XP_003126310.2 – extended synaptotagmin-1, Sus scrofa

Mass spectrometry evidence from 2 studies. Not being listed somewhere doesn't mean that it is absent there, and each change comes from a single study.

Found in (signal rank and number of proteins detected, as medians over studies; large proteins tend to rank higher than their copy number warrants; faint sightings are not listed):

muscle satellite cells: #790 of 2700 (1 study)
skeletal muscle: #970 of 2100 (1 study)
skeletal muscle (thigh): #910 of 1700 (1 study)